Gallus gallus TOP2A (DNA topoisomerase 2)

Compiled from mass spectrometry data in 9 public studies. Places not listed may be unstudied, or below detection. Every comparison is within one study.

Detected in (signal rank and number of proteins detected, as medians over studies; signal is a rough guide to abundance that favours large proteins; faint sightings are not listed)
- bursa of Fabricius (Gallus gallus with Reticuloendotheliosis virus); rank 16 of 5600 (1 study)
- DT40 cells; rank 100 of 5100 (2 studies, 58 to 150)
- chondrogenic micromass culture; rank 520 of 5900 (1 study)
- midbrain; rank 1000 of 5800 (1 study)
- DF-1 cells; rank 1300 of 2800 (1 study)
- DF-1 cells (Gallus gallus with Infectious bursal disease virus); rank 1400 of 2900 (1 study)

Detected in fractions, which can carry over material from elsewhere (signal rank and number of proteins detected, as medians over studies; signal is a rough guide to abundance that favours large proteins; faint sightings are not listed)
- DT40 cells, chromatin; rank 18 of 4200 (1 study)
- cultured cells, chromosome scaffold; rank 34 of 200 (2 studies, 1 to 66)

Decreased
- day 15 vs day 1 of chondrogenic culture, in chondrogenic micromass cultures from chicken embryonic limb bud chondroprogenitor cells: 3.3× (n=3)

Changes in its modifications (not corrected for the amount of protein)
- S1460 phosphorylation (A0A1D5P9E6): 4 h incubation at 37.8 °C vs diapause, in chicken embryos (blastoderm): 1.5× higher (n=3)
- S1546 phosphorylation (O42130): 4 h incubation at 37.8 °C vs diapause, in chicken embryos (blastoderm): 1.8× higher (n=3)
- S1546+S1547 phosphorylation (O42130): 4 h incubation at 37.8 °C vs diapause, in chicken embryos (blastoderm): 1.6× higher (n=3)